# Dihydropyrimidine dehydrogenase [NADP(+)] (Dpyd) in Mus musculus [Q8CHR6]

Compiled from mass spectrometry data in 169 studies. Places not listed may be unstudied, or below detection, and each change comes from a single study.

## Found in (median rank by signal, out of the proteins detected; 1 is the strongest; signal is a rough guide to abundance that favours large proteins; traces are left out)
liver	rank 460 of 4400 (98 studies, middle half 260 to 670)
fetal liver HSPCs	rank 430 of 3800 (1 study)
blood myeloid cells	rank 590 of 6000 (1 study)
submandibular gland	rank 650 of 3900 (1 study)
primary hepatocytes	rank 820 of 4900 (2 studies, 620 to 1000)
intestine	rank 1100 of 6000 (4 studies, 180 to 2600)
small intestine	rank 1100 of 5200 (3 studies, 350 to 1100)
hepatocytes	rank 1100 of 5300 (4 studies, 560 to 2100)
ileum	rank 1200 of 3800 (2 studies, 940 to 1500)
jejunum	rank 1400 of 4500 (4 studies, 190 to 1700)
sublingual gland	rank 1300 of 3900 (1 study)
epididymal white adipose tissue	rank 2000 of 5900 (2 studies, 1300 to 2700)
kidney	rank 2000 of 5700 (19 studies, middle half 1500 to 2600)
pancreas	rank 2400 of 7900 (1 study)
small intestine epithelium	rank 1800 of 4200 (2 studies, 1500 to 2200)
large intestine	rank 2600 of 7300 (1 study)
proximal colon	rank 2500 of 5900 (1 study)
cortical thymic epithelial cells	rank 1900 of 2900 (1 study)
heart	rank 2800 of 5900 (3 studies, 680 to 3200)
visceral adipose tissue	rank 3000 of 6300 (2 studies, 1800 to 4200)
left ventricle	rank 2400 of 3800 (2 studies, 1200 to 3600)
subcutaneous adipose tissue	rank 3200 of 6200 (2 studies, 2500 to 3900)
brown adipose tissue	rank 3000 of 5300 (6 studies, 1100 to 4100)
adipose tissue	rank 3300 of 6500 (1 study)
subcutaneous white adipose tissue	rank 3200 of 6100 (3 studies, 2000 to 3800)
testis	rank 3900 of 8400 (3 studies, 3900 to 5000)
colon epithelial cells	rank 3600 of 6800 (1 study)
colon (Mus musculus with Citrobacter rodentium)	rank 3100 of 4700 (1 study)
distal colon	rank 3500 of 6000 (1 study)
intestinal epithelial cells	rank 3900 of 7300 (1 study)
embryonic fibroblasts	rank 4100 of 7900 (2 studies, 2600 to 5600)
gonadal adipose tissue	rank 3700 of 6400 (1 study)
hippocampus	rank 3900 of 6800 (1 study)
ovary	rank 4000 of 6900 (2 studies, 3300 to 4800)
kidney tubules	rank 3900 of 6100 (2 studies, 3600 to 4200)
retina	rank 4300 of 7300 (1 study)
glomerulus	rank 4400 of 7200 (2 studies, 4200 to 4500)
lung	rank 5000 of 9100 (2 studies, 4800 to 5100)
colon	rank 4900 of 8800 (1 study)
cortex	rank 4300 of 6700 (1 study)

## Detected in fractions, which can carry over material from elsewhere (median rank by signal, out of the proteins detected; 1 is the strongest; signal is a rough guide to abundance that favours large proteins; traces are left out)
liver, post-nuclear supernatant	rank 100 of 3800 (1 study)
liver, cytoplasm	rank 340 of 6600 (1 study)
primary hepatocytes, culture medium	rank 270 of 2900 (1 study)
liver, extracellular vesicles	rank 340 of 1400 (1 study)
liver, membranes	rank 680 of 3500 (1 study)

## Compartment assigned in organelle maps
cytosol	liver, kidney
cytoplasm	liver

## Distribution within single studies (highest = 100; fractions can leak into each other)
liver 100, kidney 15, brain 9
liver 100, kidney 20, brain 12
liver 100, small intestine 48, kidney 26, large intestine 19, down to brain 4

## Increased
mini-gut organoids grown from mouse Lgr5+ intestinal stem cells in Matrigel; differentiated enterocyte-like state (Wnt inhibition with IWP-2) vs crypt-like state (Wnt stimulation with CHIR99021): 31x (n=3)
mini-gut organoids grown in Matrigel from mouse Lgr5+ intestinal stem cells; differentiated (Wnt inhibition, IWP-2) vs crypt-like (Wnt stimulation, CHIR99021): 31x (n=3)
small intestinal organoids from VillinCreER T2 Cdk8 flox/flox Cdk19 knockout mice; 4-OHT-induced Cdk8 deletion (Cdk8/19 knockout) vs ethanol vehicle: 2x (n=3)
kidney of C57BL/6J mice; 4 weeks vs 1 week of age: 2.5x (n=10)
liver of male C57BL/6 mice; NPLC0393 vs no NPLC0393, both with CCl4: 1.7x (n=3)
liver of C57BL/6J mice; 4 weeks vs 1 week of age: 1.5x (n=10)
allograft tumors of mouse melanoma cells grown in C57BL/6 mice; Ndufs4 knockout vs non-targeting control: 1.7x (n=4)
primary hepatocytes isolated from liver of adult male C57BL/6NTac mice and 2D-cultured vs liver of adult male C57BL/6NTac mice; 24 h 2D culture of primary hepatocytes vs whole liver: 2.1x (n=8)
back skin of mice; old vs young: 1.6x (n=4)
subcutaneous white adipose tissue of male C57BL/6J mice; cold (5 °C) vs thermoneutral (30 °C), 3 weeks: 1.8x (n=5)
testes of adult mice; Mov10l1 conditional knockout vs littermate control: 6.6x (n=5)
testis of six-week-old male C57 mice; NHWD870 (4 mg/kg, 3 weeks) vs untreated: 1.3x (n=3)

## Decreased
brown adipose tissue of mice; Emc3 knockout vs floxed control: 2.2x (n=3)
distal colon of mice; treated vs untreated: 3.4x (n=8)
intestinal epithelial cells isolated from the colon of mice; wild-type Citrobacter rodentium infection vs uninfected: 2.5x (n=2)
mitochondria isolated from liver of adult C3H/HeJ mice; DEN-induced tumor vs saline-treated liver: 5.9x (n=8)
mitochondria isolated from liver of adult C3H/HeJ mice; DEN-induced tumor vs nontumor tissue of DEN-treated mice: 4.7x (n=9)
livers of 5-week-old HyD-LIR flox/flox mice; hepatocyte-specific HyD-LIR-Venus expression (Alb-Cre) vs HyD-LIR flox/flox control without Cre: 3.2x
liver of mice fed a choline-deficient, L-amino acid-defined, high-fat diet; CGI-58 ASO vs control ASO, both on CDAHFD: 2x (n=6)
liver of male C57BL/6 mice; CCl4 vs olive oil control: 1.6x (n=3)
liver of LAP-tTA/tetO-MYC mice; MYC-driven hepatocellular carcinoma (MYC on) vs normal liver (MYC off): 2.3x (n=9)
liver of adult C57BL/6 mice; NRF1 knockout vs control: 6.8x (n=12)
liver of mice; HPRT1 DsiRNA lipid nanoparticles vs no lipid nanoparticles, wild type: 1.7x (n=3)
liver of mice; HPRT1 DsiRNA lipid nanoparticles vs no lipid nanoparticles, LDLR knockout: 1.6x (n=3)
liver of mice; liver-specific Lonp1 knockout vs wild type: 1.7x (n=3)
cytoplasmic fraction of livers from 3-month-old C57BL/6 mice; hepatocyte-specific Atg7 knockout vs control: 10x
proximal colon of mice; treated vs untreated: 2.4x (n=8)
right ventricle of mice; Pkp2 conditional knockout vs control: 1.6x (n=5)
subcutaneous white adipose tissue of adult male C57BL/6 mice; high-fat diet vs control diet: 2.7x (n=6)
visceral white adipose tissue of adult male C57BL/6 mice; high-fat diet vs control diet: 3.8x (n=6)
visceral white adipose tissue of adult male C57BL/6 mice; high-fat diet in low responders vs control diet: 2.3x (n=6)

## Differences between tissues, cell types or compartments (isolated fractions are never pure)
Mus musculus; kidney vs brain: 1.7x higher (n=2)
Mus musculus nuclear extract; kidney vs liver, ZT4: 3.9x lower (n=3)
Mus musculus nuclear extract; kidney vs liver, ZT7: 1.9x lower (n=3)
Mus musculus nuclear extract; kidney vs liver, ZT10: 6x lower (n=3)
Mus musculus; Lgr5-high cells vs Lgr5-low cells: 1.9x lower (n=12)
Mus musculus; liver vs brain: 11x higher (n=2)
Mus musculus; liver vs brain: 8.4x higher (n=2)
Mus musculus membranes; lung vs liver: quantified only in Liver untreated (n=3)